== Saccharomyces cerevisiae Triacylglycerol lipase 2 (TGL2) ==

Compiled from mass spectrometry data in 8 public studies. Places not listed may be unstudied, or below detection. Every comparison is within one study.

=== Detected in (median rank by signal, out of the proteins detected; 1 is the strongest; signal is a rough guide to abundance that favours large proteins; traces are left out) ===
- cultured cells  rank 3100 of 4600 (4 studies, 2600 to 3600)

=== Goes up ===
- desiccated and rehydrated soluble fraction vs total lysate — clarified lysate of Saccharomyces cerevisiae BY4742 cells from log-phase culture — 5.1× (n=3)

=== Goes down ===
- Sam37 S194E,S199E,T201E phosphomimetic mutant vs wild type, both at 37 °C — mitochondria isolated from Saccharomyces cerevisiae YPH499 cells — 1.5× (n=4)

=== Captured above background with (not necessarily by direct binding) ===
- FLAG-tagged Jlp2 pull-down vs HA-tagged Jlp2 control — anti-FLAG pull-downs from Saccharomyces cerevisiae cells — 5.1× (n=4)
- FLAG-Tom40(beta2-19) pull-down vs wild type with no FLAG-tagged bait — anti-FLAG pull-downs from Saccharomyces cerevisiae YPH499 cells — 2.4× (n=3)
- intermembrane space APEX vs no APEX, wild type — streptavidin pull-downs of biotinylated proteins from isolated mitochondria of Saccharomyces cerevisiae — quantified only in WT IMS-APEX (n=4)